## Gtf2e1 (General transcription factor IIE subunit 1) in Mus musculus

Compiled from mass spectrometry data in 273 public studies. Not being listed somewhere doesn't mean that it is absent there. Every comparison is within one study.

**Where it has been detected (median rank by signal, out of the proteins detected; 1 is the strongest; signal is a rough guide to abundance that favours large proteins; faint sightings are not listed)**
- round spermatids [no. 920 of 6100 (2 studies, 760 to 1100)]
- spermatogonia [no. 1100 of 5900 (2 studies)]
- spermatocytes [no. 1200 of 7000 (1 study)]
- calvarial osteoblasts [no. 1000 of 4800 (1 study)]
- CGR8 cells [no. 1200 of 6000 (1 study)]
- ML-1 cells [no. 1500 of 7000 (1 study)]
- pluripotent stem cells [no. 1600 of 7000 (1 study)]
- neural stem cells [no. 1500 of 6000 (2 studies, 1200 to 1700)]
- fetal liver HSPCs [no. 1200 of 3800 (1 study)]
- embryonic stem cells [no. 1500 of 4900 (26 studies, middle half 1300 to 1900)]
- activated splenocytes [no. 1500 of 5000 (1 study)]
- Th2 cells [no. 1800 of 7200 (2 studies, 1000 to 2600)]
- gastruloids [no. 1600 of 5000 (1 study)]
- MH22a cells [no. 1700 of 6300 (1 study)]
- somites [no. 2000 of 7500 (1 study)]
- anterior presomitic mesoderm [no. 2100 of 7500 (1 study)]
- Neuro-2a cells [no. 2000 of 6900 (3 studies, 1700 to 2200)]
- Hepa 1-6 cells [no. 1900 of 6100 (2 studies, 1600 to 2200)]
- neocortex [no. 1700 of 5100 (1 study)]
- lymph node T cells [no. 2000 of 7000 (1 study)]
- posterior presomitic mesoderm [no. 2100 of 7400 (1 study)]
- embryo [no. 1900 of 5700 (1 study)]
- activated CD4+ T cells [no. 1700 of 4600 (2 studies, 1400 to 2100)]
- blood progenitor cells [no. 2300 of 8300 (1 study)]
- head [no. 2000 of 5800 (1 study)]
- CD8+ T cells [no. 2100 of 6600 (13 studies, middle half 1700 to 2400)]
- bone marrow inflammatory monocytes [no. 2200 of 6700 (1 study)]
- testis [no. 2100 of 6600 (6 studies, 1100 to 2700)]
- retinal progenitor cells [no. 1800 of 4700 (1 study)]
- B16-F10 cells [no. 2300 of 7400 (1 study)]
- BMA3.1A7 cells [no. 2000 of 5500 (1 study)]
- embryo head [no. 2300 of 7400 (1 study)]
- LM3 cells [no. 2100 of 5800 (1 study)]
- lung fibroblasts [no. 2400 of 7100 (1 study)]
- γδT17 cells [no. 2200 of 6100 (1 study)]
- C2C12 cells [no. 2400 of 7200 (1 study)]
- NSC-34 cells [no. 2300 of 6300 (1 study)]
- podocytes [no. 2500 of 7400 (1 study)]
- pre-B cells [no. 1600 of 3000 (2 studies, 1400 to 1800)]
- cortical neurons [no. 2300 of 6200 (4 studies, 1700 to 2800)]
- CLU177 cells [no. 1900 of 4100 (1 study)]
- immortalized bone marrow-derived macrophages [no. 2100 of 5100 (3 studies, 1400 to 2400)]
- LLC cells [no. 2200 of 5500 (1 study)]
- muscle satellite cells [no. 1600 of 2700 (1 study)]
- spinal cord stem cell cultures [no. 2200 of 4900 (1 study)]
- ovary [no. 2700 of 7900 (1 study)]
- mammary tumor cells [no. 1600 of 2700 (1 study)]
- preCFU-E bone marrow progenitors [no. 2100 of 4400 (1 study)]
- preMegE bone marrow progenitors [no. 2100 of 4200 (1 study)]
- embryonic cerebral cortex [no. 2500 of 6200 (2 studies, 2400 to 2700)]
- IMG microglial cells [no. 2800 of 7700 (2 studies, 2600 to 3000)]
- hematopoietic progenitor cells [no. 2600 of 6600 (1 study)]
- activated B cells [no. 2900 of 7800 (2 studies, 2400 to 3300)]
- cortical neurons (Mus musculus with West Nile virus) [no. 2300 of 4800 (1 study)]
- muscle stem cells [no. 2700 of 6900 (1 study)]
- T cells [no. 2600 of 6100 (3 studies, 2400 to 2700)]
- GT1-7 cells [no. 2100 of 3700 (1 study)]
- Th17 cells [no. 2300 of 4600 (2 studies, 1900 to 2700)]
- lineage-negative bone marrow cells [no. 2200 of 4000 (1 study)]
- RAW264.7 cells [no. 2400 of 5100 (4 studies, 1100 to 3500)]
- CD4+ T cells [no. 2900 of 7100 (7 studies, 2600 to 4200)]
- lung tumor [no. 2300 of 4400 (1 study)]
- cytotoxic T cells [no. 2900 of 6600 (5 studies, 2600 to 4100)]
- MutuDC cells [no. 2900 of 6400 (1 study)]
- pancreatic epithelial cells [no. 2600 of 5400 (1 study)]
- neuroblastoma tumor [no. 3200 of 8200 (2 studies, 2600 to 3800)]
- bone marrow-derived macrophages [no. 3200 of 7800 (3 studies, 2200 to 5000)]
- neural retina [no. 2900 of 6200 (2 studies, 2100 to 3700)]
- cardiac outflow tract [no. 2900 of 6200 (1 study)]
- Pfa1 embryonic fibroblasts [no. 1900 of 2800 (1 study)]
- Ba/F3 cells [no. 2700 of 5300 (2 studies, 2500 to 2900)]
- morula [no. 2100 of 3300 (1 study)]
- lens [no. 2100 of 3200 (1 study)]
- Hoxb8 progenitor cells [no. 2600 of 4800 (1 study)]
- skin fibroblasts [no. 2800 of 5400 (1 study)]
- BV-2 cells [no. 3000 of 6200 (3 studies, 1300 to 3200)]
- embryonic fibroblasts [no. 3100 of 6500 (18 studies, middle half 2200 to 3900)]
- fibroblasts [no. 3100 of 6400 (2 studies, 3000 to 3100)]
- bone marrow pro/pre-B cells [no. 2500 of 4200 (1 study)]
- bEnd.3 cells [no. 2800 of 5300 (2 studies, 2700 to 2900)]
- hepatoma cells [no. 3600 of 8600 (1 study)]
- J774A.1 cells [no. 3000 of 5900 (1 study)]
- colon epithelial cells [no. 3300 of 6800 (3 studies, 2800 to 3800)]
- naive CD8+ T cells [no. 2600 of 4300 (1 study)]
- kidney medullary cells [no. 2600 of 4200 (1 study)]
- thymus [no. 3600 of 7900 (2 studies, 3000 to 4100)]
- blastocyst [no. 2900 of 5100 (2 studies, 1900 to 3800)]
- N9 microglia [no. 3200 of 6300 (1 study)]
- retina [no. 2800 of 4600 (8 studies, middle half 2400 to 2900)]
- B16 cells [no. 3000 of 5600 (1 study)]
- spleen B cells [no. 3100 of 5900 (2 studies, 2900 to 3300)]
- pancreatic cancer cells [no. 3500 of 7100 (1 study)]
- natural killer cells [no. 2800 of 4600 (2 studies, 2300 to 3200)]
- induced regulatory T cells [no. 2500 of 3800 (1 study)]
- pancreatic islets [no. 3800 of 8400 (3 studies, 3800 to 4700)]
- spinal cord macrophages [no. 3800 of 8400 (1 study)]
- immortalized macrophages [no. 2900 of 4900 (1 study)]
- bone marrow monocytes [no. 2700 of 4100 (1 study)]
- forebrain [no. 3700 of 7600 (1 study)]
- pancreatic cancer organoids [no. 3100 of 5100 (1 study)]
- NIH-3T3 cells [no. 3400 of 6200 (4 studies, 3100 to 4100)]
- spleen [no. 3900 of 8100 (7 studies, 3500 to 5500)]
- microglia [no. 3700 of 7000 (5 studies, 3100 to 5100)]
- hepatocytes [no. 3900 of 7700 (2 studies, 2900 to 4900)]
- primary myoblasts [no. 3400 of 6000 (1 study)]
- T-cell blasts [no. 2800 of 4100 (1 study)]
- tenocytes [no. 3500 of 6200 (1 study)]
- brain [no. 4300 of 9200 (2 studies, 4000 to 4600)]
- AML cells [no. 3400 of 5600 (1 study)]
- MEF cells [no. 3300 of 5100 (1 study)]
- cancer-associated fibroblasts [no. 3400 of 5500 (1 study)]
- lung adenocarcinoma cells [no. 3400 of 5500 (1 study)]
- cerebral cortex [no. 3300 of 5000 (2 studies, 1800 to 4700)]
- B cells [no. 3800 of 6800 (2 studies, 3600 to 4000)]
- forebrain excitatory neurons [no. 3200 of 4700 (1 study)]
- mIMCD-3 cells [no. 3400 of 5100 (2 studies, 3200 to 3500)]
- small cell lung cancer cells [no. 3600 of 5700 (1 study)]
- late 2-cell embryo [no. 3500 of 5200 (2 studies)]
- cortical astrocytes [no. 3900 of 6500 (1 study)]
- E0771 cells [no. 3800 of 6000 (1 study)]
- intestinal organoids [no. 3600 of 5300 (2 studies, 2900 to 4200)]
- liver [no. 4000 of 6500 (25 studies, middle half 3400 to 4500)]
- peritoneal macrophages [no. 4100 of 6800 (1 study)]
- kidney [no. 4600 of 8200 (3 studies, 2900 to 4900)]
- colon [no. 4800 of 8800 (3 studies, 3300 to 5700)]
- colon epithelium (Mus musculus with Citrobacter rodentium) [no. 4100 of 6300 (1 study)]
- large intestine [no. 4500 of 7300 (1 study)]
- lung [no. 5000 of 8400 (3 studies, 2400 to 5600)]
- hippocampal neurons [no. 4900 of 8000 (1 study)]
- cultured microglia [no. 4600 of 7000 (1 study)]
- mast cells [no. 4600 of 6600 (1 study)]
- glomeruli [no. 5700 of 9700 (1 study)]
- primary neurons [no. 5500 of 9200 (1 study)]
- striatum [no. 6000 of 8800 (1 study)]

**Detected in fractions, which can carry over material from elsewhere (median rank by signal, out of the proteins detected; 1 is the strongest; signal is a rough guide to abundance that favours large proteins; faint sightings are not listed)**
- early differentiated embryonic stem cells, chromatin [no. 620 of 4200 (1 study)]
- embryonic stem cells, chromatin [no. 610 of 3400 (4 studies, 500 to 720)]
- embryonic stem cells, nucleus [no. 870 of 6700 (1 study)]
- pachytene/diplotene/diakinesis spermatocytes, chromatin [no. 530 of 2000 (1 study)]
- epiblast stem cells, chromatin [no. 860 of 4000 (1 study)]
- C2C12 cells, cytoplasm [no. 1800 of 6900 (1 study)]
- bone marrow, cytoplasm [no. 1900 of 7300 (1 study)]

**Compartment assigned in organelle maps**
- cytoplasm (UniProt gives nucleus) [liver]

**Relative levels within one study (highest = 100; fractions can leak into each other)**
- BV-2 cells 100, microglia 83, cultured microglia 26
- fractions of neural stem cells: cytosol 100, whole 90, nucleus 49

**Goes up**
- primary B cells from mouse lymph nodes, activated in culture; LPS + IL-4 stimulation vs naive: 4.9× (n=3)
- primary B cells from mouse lymph nodes; activated vs naive: 2.3× (n=3)
- CD19+ B cells sorted from lymph nodes of adult C57BL/6 mice; LPS and IL-4 (24 h) vs naive: 1.7× (n=3)
- B cells purified from lymph nodes of adult C57BL/6 mice; anti-CD40 + IL-4 (40 h) vs naive: 2.8× (n=3)
- B cells purified from lymph nodes of adult C57BL/6 mice; anti-IgM (40 h) vs naive: 2.6× (n=3)
- B cells purified from lymph nodes of adult C57BL/6 mice; anti-IgM + anti-CD40 (40 h) vs naive: 2.9× (n=3)
- B cells purified from lymph nodes of adult C57BL/6 mice; anti-IgM + anti-CD40 + IL-4 (40 h) vs naive: 3.7× (n=3)
- B cells purified from lymph nodes of adult C57BL/6 mice; anti-IgM + IL-4 (40 h) vs naive: 3.8× (n=3)
- blastocysts from C57BL/6J female x PWK/PhJ male mice, cultured in vitro from 8-cell embryos vs full-grown oocytes of C57BL/6J female mice; blastocyst vs full-grown oocyte: quantified only in Blastocyst (n=2)
- CD8+ T cells from wild-type mice; CD3/CD28 stimulation for 48 h vs not stimulated, Foxk1 knockout: 2.4× (n=4)
- immortalized mouse macrophages (wild type); LPS (6 h) vs untreated: 1.7× (n=3)
- mouse oocytes and preimplantation embryos; late 2-cell embryo vs late 1-cell embryo: 7.4× (n=3)
- naive CD4+ T cells purified from spleens of mice; 24 h activation with anti-CD3/CD28 vs resting, young mice: 3.3× (n=3)
- primary hepatocytes isolated from liver of adult male C57BL/6NTac mice and 2D-cultured vs liver of adult male C57BL/6NTac mice; 24 h 2D culture of primary hepatocytes vs whole liver: 1.9× (n=8)
- right ventricle of mice; Pkp2 conditional knockout vs control: 1.6× (n=5)

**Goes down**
- primary B cells from mouse lymph nodes, activated in culture; rapamycin vs no rapamycin, both with anti-IgM + anti-CD40 + IL-4: 1.5× (n=3)
- brain of C57BL/6J mice; 4 weeks vs 1 week of age: 2.3× (n=9)
- cultured mouse cells with wild-type ZNG1; Beng50 vs untreated, wild-type cells: 1.7× (n=4)
- neutrophils differentiated from mouse Hoxb8 cells for 4 days vs mouse Hoxb8 cell-derived progenitors, before differentiation; day 4 neutrophils vs day 0 progenitors, control cells: 2.7× (n=3)
- immortalized bone-marrow-derived macrophages from mice; Pam3CSK4 priming then transfected Kdo2-lipid A vs untreated: 2× (n=3)
- immortalized bone-marrow-derived macrophages from mice; Pam3CSK4 priming then transfected lipid IVa vs untreated: 2.1× (n=3)
- mini-gut organoids grown from mouse Lgr5+ intestinal stem cells in Matrigel; differentiated enterocyte-like state (Wnt inhibition with IWP-2) vs crypt-like state (Wnt stimulation with CHIR99021): 2.5× (n=3)
- mini-gut organoids grown in Matrigel from mouse Lgr5+ intestinal stem cells; differentiated (Wnt inhibition, IWP-2) vs crypt-like (Wnt stimulation, CHIR99021): 2.5× (n=3)
- kidney of C57BL/6J mice; 4 weeks vs 1 week of age: 2.9× (n=10)
- whole lenses of postnatal day 1 C57BL/6J mice vs whole lenses of embryonic day 15.5 C57BL/6J mice; postnatal day 1 vs embryonic day 15.5, wild type: 1.3× (n=3)
- oocytes isolated from mouse ovaries; postnatal day 15 vs day 10: 3.8× (n=6)
- pancreatic islets of female mice; beta-cell Vps41 knockout vs floxed control: 1.6× (n=3)

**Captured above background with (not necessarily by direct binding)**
- cerebral cortex of E18.5 mouse embryos; anti-Menin pull-down vs control IgG pull-down: quantified only in Menin IP (n=2)
- BioID streptavidin pull-downs from cultured mouse cortical neurons; MECP2 BioID pull-down vs luciferase BioID control: 4× (n=3)
- streptavidin pull-downs of EdU-labelled DNA-bound proteins from murine polyomavirus-infected C57 mouse embryonic fibroblasts; EdU pulse-chase (2 h) vs DMSO control with 2 h chase: 6.7× (n=5)

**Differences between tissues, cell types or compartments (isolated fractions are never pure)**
- Mus musculus; kidney vs brain: 1.4× lower (n=2)
- mouse neural stem cells; nucleus vs whole cell input: 1.8× lower (n=4)
- mouse neural stem cells; nucleus vs cytosol: 2.1× lower (n=4)
- Mus musculus; outer nuclear layer vs photoreceptor segments, in control mice: 12× higher (n=6)